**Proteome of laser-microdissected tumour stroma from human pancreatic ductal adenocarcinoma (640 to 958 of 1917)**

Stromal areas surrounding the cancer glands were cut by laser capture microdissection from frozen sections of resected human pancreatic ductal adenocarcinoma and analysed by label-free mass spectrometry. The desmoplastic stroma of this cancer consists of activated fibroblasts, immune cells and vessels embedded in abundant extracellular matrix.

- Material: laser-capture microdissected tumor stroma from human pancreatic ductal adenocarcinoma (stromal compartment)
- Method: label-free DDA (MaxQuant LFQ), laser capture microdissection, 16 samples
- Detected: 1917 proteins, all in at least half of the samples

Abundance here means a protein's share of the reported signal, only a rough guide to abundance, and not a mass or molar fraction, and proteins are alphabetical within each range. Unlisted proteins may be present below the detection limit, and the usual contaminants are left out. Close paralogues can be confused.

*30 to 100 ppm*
ACAT1 (Acetyl-CoA acetyltransferase, mitochondrial); ACLY (ATP-citrate synthase); ADD1/ADD2 (Alpha-adducin); ADD3 (Gamma-adducin); AGRN (Agrin); AK1/AK5 (Adenylate kinase isoenzyme 1); ALDH1L2 (Mitochondrial 10-formyltetrahydrofolate dehydrogenase); ALOX5AP (Arachidonate 5-lipoxygenase-activating protein); AP2M1 (AP-2 complex subunit mu); AP3B1/AP3B2 (AP-3 complex subunit beta-1); APEH (Acylamino-acid-releasing enzyme); APEX1 (DNA repair nuclease/redox regulator APEX1); ARCN1 (Coatomer subunit delta); ARF6 (ADP-ribosylation factor 6); ARL6IP5 (PRA1 family protein 3); ASAH1 (Acid ceramidase); ATL3 (Atlastin-3); ATP2B4 (Plasma membrane calcium-transporting ATPase 4); ATP5PD (ATP synthase peripheral stalk subunit d, mitochondrial); ATP6V1A (V-type proton ATPase catalytic subunit A); ATP6V1B2/ATP6V1B1 (V-type proton ATPase subunit B, brain isoform); BLVRA (Biliverdin reductase A); BLVRB (Flavin reductase (NADPH)); BSG (Basigin); C6 (Complement component C6).
C8A (Complement component C8 alpha chain); CA2 (Carbonic anhydrase 2); CAVIN3 (Caveolae-associated protein 3); CD44 (CD44 antigen); CD81 (CD81 antigen); CD9 (CD9 antigen); CDC37 (Hsp90 co-chaperone Cdc37); CDC42/RHOJ/RHOQ (Cell division control protein 42 homolog); CDK17 (Cyclin-dependent kinase 17); CFD (Complement factor D); CFI (Complement factor I); CLEC11A (C-type lectin domain family 11 member A); CLTA (Clathrin light chain A); CMA1 (Chymase); CNPY2 (Protein canopy homolog 2); COL15A1 (Collagen alpha-1(XV) chain); COL4A1/COL4A5 (Collagen alpha-1(IV) chain); COLGALT1 (Procollagen galactosyltransferase 1); COPE (Coatomer subunit epsilon); CORO1B (Coronin-1B); COX4I1 (Cytochrome c oxidase subunit 4 isoform 1, mitochondrial); COX7A2 (Cytochrome c oxidase subunit 7A2, mitochondrial); CPNE1 (Copine-1); CPNE3/CPNE8/CPNE5/… (Copine-3); CRIP2 (Cysteine-rich protein 2).
CRTAP (Cartilage-associated protein); CRYZ (Quinone oxidoreductase); CSRP2 (Cysteine and glycine-rich protein 2); CTNNA1/CTNNA2/CTNNA3 (Catenin alpha-1); CTNNB1 (Catenin beta-1); CTNND1 (Catenin delta-1); CYFIP1 (Cytoplasmic FMR1-interacting protein 1); CYRIB (CYFIP-related Rac1 interactor B); DAD1 (Dolichyl-diphosphooligosaccharide--protein glycosyltransferase subunit DAD1); DBNL (Drebrin-like protein); DDAH1 (N(G),N(G)-dimethylarginine dimethylaminohydrolase 1); DDB1 (DNA damage-binding protein 1); DDX1 (ATP-dependent RNA helicase DDX1); DDX3X/DDX4 (ATP-dependent RNA helicase DDX3X); DDX5 (Probable ATP-dependent RNA helicase DDX5); DLD (Dihydrolipoyl dehydrogenase, mitochondrial); DPP3 (Dipeptidyl peptidase 3); DUSP3 (Dual specificity protein phosphatase 3); DYNC1I2 (Cytoplasmic dynein 1 intermediate chain 2); ECH1 (Delta(3,5)-Delta(2,4)-dienoyl-CoA isomerase, mitochondrial); ECHS1 (Enoyl-CoA hydratase, mitochondrial); ECM1 (Extracellular matrix protein 1); EHD4 (EH domain-containing protein 4); EIF2S1 (Eukaryotic translation initiation factor 2 subunit 1); EIF2S2 (Eukaryotic translation initiation factor 2 subunit 2).
EIF3A (Eukaryotic translation initiation factor 3 subunit A); EIF3L (Eukaryotic translation initiation factor 3 subunit L); EIF4A2 (Eukaryotic initiation factor 4A-II); EIF4G1/C7orf57 (Eukaryotic translation initiation factor 4 gamma 1); EIF4H (Eukaryotic translation initiation factor 4H); ELAVL1/ELAVL4 (ELAV-like protein 1); EML4 (Echinoderm microtubule-associated protein-like 4); ENTPD1 (Ectonucleoside triphosphate diphosphohydrolase 1); EPRS1 (Bifunctional glutamate/proline--tRNA ligase); ERLIN2 (Erlin-2); ERO1A (ERO1-like protein alpha); ESD (S-formylglutathione hydrolase); ETFA (Electron transfer flavoprotein subunit alpha, mitochondrial); ETFB (Electron transfer flavoprotein subunit beta); EZR (Ezrin); F12 (Coagulation factor XII); FAM114A1 (Protein NOXP20); FAM120A/FAM120A2P (Constitutive coactivator of PPAR-gamma-like protein 1); FARSB (Phenylalanine--tRNA ligase beta subunit); FASN (Fatty acid synthase); FBLIM1 (Filamin-binding LIM protein 1); FBP1 (Fructose-1,6-bisphosphatase 1); FERMT3 (Fermitin family homolog 3); FH (Fumarate hydratase, mitochondrial); FHL1 (Four and a half LIM domains protein 1).
FHL3 (Four and a half LIM domains protein 3); FKBP2 (Peptidyl-prolyl cis-trans isomerase FKBP2); FKBP3 (Peptidyl-prolyl cis-trans isomerase FKBP3); FKBP9/FKBP9P1 (Peptidyl-prolyl cis-trans isomerase FKBP9); GBE1 (1,4-alpha-glucan-branching enzyme); GBP1/GBP3 (Guanylate-binding protein 1); GET3 (ATPase GET3); GFPT1 (Glutamine--fructose-6-phosphate aminotransferase [isomerizing] 1); GLO1 (Lactoylglutathione lyase); GMPPB (Mannose-1-phosphate guanylyltransferase catalytic subunit beta); GNAQ (Guanine nucleotide-binding protein G(q) subunit alpha); GNAS/GNAL (Guanine nucleotide-binding protein G(s) subunit alpha isoforms short); GPX3 (Glutathione peroxidase 3); GSTM3 (Glutathione S-transferase Mu 3); H1-5 (Histone H1.5); H3-3A/H3C15/H3C1/… (Histone H3.3); HARS1 (Histidine--tRNA ligase, cytoplasmic); HDGF (Hepatoma-derived growth factor); HEXB (Beta-hexosaminidase subunit beta); HMCN1 (Hemicentin-1); HMGB1/HMGB1P1 (High mobility group protein B1); HNMT (Histamine N-methyltransferase); HNRNPDL (Heterogeneous nuclear ribonucleoprotein D-like); HNRNPF (Heterogeneous nuclear ribonucleoprotein F); HNRNPH3 (Heterogeneous nuclear ribonucleoprotein H3).
HNRNPL (Heterogeneous nuclear ribonucleoprotein L); HNRNPM (Heterogeneous nuclear ribonucleoprotein M); HNRNPR (Heterogeneous nuclear ribonucleoprotein R); HNRNPUL2 (Heterogeneous nuclear ribonucleoprotein U-like protein 2); HP1BP3 (Heterochromatin protein 1-binding protein 3); HSD17B10 (3-hydroxyacyl-CoA dehydrogenase type-2); HSD17B4 (Peroxisomal multifunctional enzyme type 2); HSPB6 (Heat shock protein beta-6); HSPE1 (10 kDa heat shock protein, mitochondrial); IARS1 (Isoleucine--tRNA ligase, cytoplasmic); ICAM1 (Intercellular adhesion molecule 1); IFI16/PYHIN1 (Gamma-interferon-inducible protein 16); IGFBP7 (Insulin-like growth factor-binding protein 7); IGHG4 (Immunoglobulin heavy constant gamma 4); IGHV3-74 (Immunoglobulin heavy variable 3-74); IGKV3-15/IGKV3D-7 (Immunoglobulin kappa variable 3-15); IGLV1-47 (Immunoglobulin lambda variable 1-47); IGLV3-21 (Immunoglobulin lambda variable 3-21); IKBIP (Inhibitor of nuclear factor kappa-B kinase-interacting protein); IMPDH2 (Inosine-5'-monophosphate dehydrogenase 2); ISLR (Immunoglobulin superfamily containing leucine-rich repeat protein); ITGA1 (Integrin alpha-1); ITGA2 (Integrin alpha-2); ITGAM/ITGAD (Integrin alpha-M); ITGB2 (Integrin beta-2).
KANK2/KANK1 (KN motif and ankyrin repeat domain-containing protein 2); KARS1 (Lysine--tRNA ligase); KHSRP (Far upstream element-binding protein 2); KIAA1217 (Sickle tail protein homolog); LAMA3 (Laminin subunit alpha-3); LAMB3 (Laminin subunit beta-3); LAMC2 (Laminin subunit gamma-2); LBP (Lipopolysaccharide-binding protein); LEMD2 (LEM domain-containing protein 2); LIMA1 (LIM domain and actin-binding protein 1); LMAN2 (Vesicular integral-membrane protein VIP36); LOX (Protein-lysine 6-oxidase); LRPPRC (Leucine-rich PPR motif-containing protein, mitochondrial); LRRC47 (Leucine-rich repeat-containing protein 47); LSP1 (Lymphocyte-specific protein 1); LTBP4 (Latent-transforming growth factor beta-binding protein 4); MACROH2A2 (Core histone macro-H2A.2); MAP1B (Microtubule-associated protein 1B); MAPK1 (Mitogen-activated protein kinase 1); MAT2A (S-adenosylmethionine synthase isoform type-2); MATR3 (Matrin-3); MFAP4 (Microfibril-associated glycoprotein 4); MLEC (Malectin); MMP2 (72 kDa type IV collagenase); MRC1 (Macrophage mannose receptor 1).
MT-CO2 (Cytochrome c oxidase subunit 2); MTDH (Protein LYRIC); MYADM (Myeloid-associated differentiation marker); MYDGF (Myeloid-derived growth factor); MYO1E (Unconventional myosin-Ie); NACA/NACA4P (Nascent polypeptide-associated complex subunit alpha); NANS (N-acetylneuraminate-9-phosphate synthase); NAP1L1 (Nucleosome assembly protein 1-like 1); NAP1L4 (Nucleosome assembly protein 1-like 4); NARS1 (Asparagine--tRNA ligase, cytoplasmic); NDUFS1 (NADH-ubiquinone oxidoreductase 75 kDa subunit, mitochondrial); NIBAN2 (Protein Niban 2); NNT (NAD(P) transhydrogenase, mitochondrial); NSF (Vesicle-fusing ATPase); NUMA1 (Nuclear mitotic apparatus protein 1); OGDH/OGDHL (2-oxoglutarate dehydrogenase complex component E1); OLA1 (Obg-like ATPase 1); OLFML1 (Olfactomedin-like protein 1); OTUB1 (Ubiquitin thioesterase OTUB1); PA2G4 (Proliferation-associated protein 2G4); PAFAH1B2 (Platelet-activating factor acetylhydrolase IB subunit alpha2); PAICS (Bifunctional phosphoribosylaminoimidazole carboxylase/phosphoribosylaminoimidazole succinocarboxamide synthetase); PAK2 (Serine/threonine-protein kinase PAK 2); PCOLCE (Procollagen C-endopeptidase enhancer 1); PDHB (Pyruvate dehydrogenase E1 component subunit beta, mitochondrial).
PDIA5 (Protein disulfide-isomerase A5); PDXK (Pyridoxal kinase); PFKL (ATP-dependent 6-phosphofructokinase, liver type); PGRMC1 (Membrane-associated progesterone receptor component 1); PIGR (Polymeric immunoglobulin receptor); PLOD1 (Procollagen-lysine,2-oxoglutarate 5-dioxygenase 1); PLOD2 (Procollagen-lysine,2-oxoglutarate 5-dioxygenase 2); PNP (Purine nucleoside phosphorylase); PPP1CB (Serine/threonine-protein phosphatase PP1-beta catalytic subunit); PPP1R7 (Protein phosphatase 1 regulatory subunit 7); PRKAR1A (cAMP-dependent protein kinase type I-alpha regulatory subunit); PRKAR2A (cAMP-dependent protein kinase type II-alpha regulatory subunit); PRMT1/PRMT8 (Protein arginine N-methyltransferase 1); PRTN3 (Myeloblastin); PSMA3 (Proteasome subunit alpha type-3); PSMA4 (Proteasome subunit alpha type-4); PSMB2 (Proteasome subunit beta type-2); PSMB3 (Proteasome subunit beta type-3); PSMB4 (Proteasome subunit beta type-4); PSMB8 (Proteasome subunit beta type-8); PSMC2 (26S proteasome regulatory subunit 7); PSMC3 (26S proteasome regulatory subunit 6A); PSMC5 (26S proteasome regulatory subunit 8); PSMC6 (26S proteasome regulatory subunit 10B); PSMD1 (26S proteasome non-ATPase regulatory subunit 1).
PSMD2 (26S proteasome non-ATPase regulatory subunit 2); PTGES3 (Prostaglandin E synthase 3); PTGFRN (Prostaglandin F2 receptor negative regulator); PTGIS (Prostacyclin synthase); PYGL (Glycogen phosphorylase, liver form); QARS1 (Glutamine--tRNA ligase); RAC2 (Ras-related C3 botulinum toxin substrate 2); RAD23B (UV excision repair protein RAD23 homolog B); RAI14 (Ankycorbin); RANBP1 (Ran-specific GTPase-activating protein); RARS1 (Arginine--tRNA ligase, cytoplasmic); RBMX/RBMXL2/RBMXL3 (RNA-binding motif protein, X chromosome); RECQL (ATP-dependent DNA helicase Q1); RHOG (Rho-related GTP-binding protein RhoG); ROCK1 (Rho-associated protein kinase 1); RPL14 (Large ribosomal subunit protein eL14); RPL23A (Large ribosomal subunit protein uL23); RPL24 (Large ribosomal subunit protein eL24); RPL27A (Large ribosomal subunit protein uL15); RPL3 (Large ribosomal subunit protein uL3); RPL32 (Large ribosomal subunit protein eL32); RPS11 (Small ribosomal subunit protein uS17); RPS15A (Small ribosomal subunit protein uS8); RPS17 (Small ribosomal subunit protein eS17); RPS19 (Small ribosomal subunit protein eS19).
RPS28 (Small ribosomal subunit protein eS28); RPS5 (Small ribosomal subunit protein uS7); RRAS (Ras-related protein R-Ras); RTCB (RNA-splicing ligase RtcB homolog); RUVBL1 (RuvB-like 1); RUVBL2 (RuvB-like 2); S100A10 (Protein S100-A10); SAR1A (Small COPII coat GTPase SAR1A); SCARB2 (Lysosome membrane protein 2); SCP2 (Sterol carrier protein 2); SDHA (Succinate dehydrogenase [ubiquinone] flavoprotein subunit, mitochondrial); SEC13 (Protein SEC13 homolog); SEC22B (Vesicle-trafficking protein SEC22b); SEC23A (Protein transport protein Sec23A); SEC24D (Protein transport protein Sec24D); SELENBP1 (Methanethiol oxidase); SEPTIN8 (Septin-8); SERPINA4 (Kallistatin); SERPINB5 (Serpin B5); SERPINB9/SERPINB8 (Serpin B9); SF3B3 (Splicing factor 3B subunit 3); SH3BGRL3 (SH3 domain-binding glutamic acid-rich-like protein 3); SKP1 (S-phase kinase-associated protein 1); SLC25A11 (Mitochondrial 2-oxoglutarate/malate carrier protein); SNX6 (Sorting nexin-6).
SRI (Sorcin); SRPX2 (Sushi repeat-containing protein SRPX2); SRSF1 (Serine/arginine-rich splicing factor 1); SRSF7 (Serine/arginine-rich splicing factor 7); SSB (Lupus La protein); SSR4 (Translocon-associated protein subunit delta); STAT2 (Signal transducer and activator of transcription 2); STAT3 (Signal transducer and activator of transcription 3); STOM (Stomatin); STRAP (Serine-threonine kinase receptor-associated protein); STX7 (Syntaxin-7); SUCLG2 (Succinate--CoA ligase [GDP-forming] subunit beta, mitochondrial); SUSD2 (Sushi domain-containing protein 2); SYNPO2 (Synaptopodin-2); TARS1 (Threonine--tRNA ligase 1, cytoplasmic); TAX1BP3 (Tax1-binding protein 3); TFG (Protein TFG); THSD4 (Thrombospondin type-1 domain-containing protein 4); TICAM2/TMED7 (TIR domain-containing adapter molecule 2); TLN2 (Talin-2); TMOD3 (Tropomodulin-3); TMPO (Lamina-associated polypeptide 2, isoforms beta/gamma); TNKS1BP1 (182 kDa tankyrase-1-binding protein); TNXB/TNXA (Tenascin-X); TPD52L2 (Tumor protein D54).
TPT1 (Translationally-controlled tumor protein); TRIM28 (Transcription intermediary factor 1-beta); TTR (Transthyretin); TUBB2A (Tubulin beta-2A chain); TUBB6 (Tubulin beta-6 chain); TWF1 (Twinfilin-1); TWF2/TLR9 (Twinfilin-2); TXNL1 (Thioredoxin-like protein 1); UGGT1 (UDP-glucose:glycoprotein glucosyltransferase 1); UQCRC1 (Cytochrome b-c1 complex subunit 1, mitochondrial); UQCRC2 (Cytochrome b-c1 complex subunit 2, mitochondrial); USP14 (Ubiquitin carboxyl-terminal hydrolase 14); USP29 (Ubiquitin carboxyl-terminal hydrolase 29); USP7 (Ubiquitin carboxyl-terminal hydrolase 7); VAMP2/VAMP1 (Vesicle-associated membrane protein 2); VASP (Vasodilator-stimulated phosphoprotein); VPS26A (Vacuolar protein sorting-associated protein 26A); XPO1 (Exportin-1); YARS1 (Tyrosine--tRNA ligase, cytoplasmic).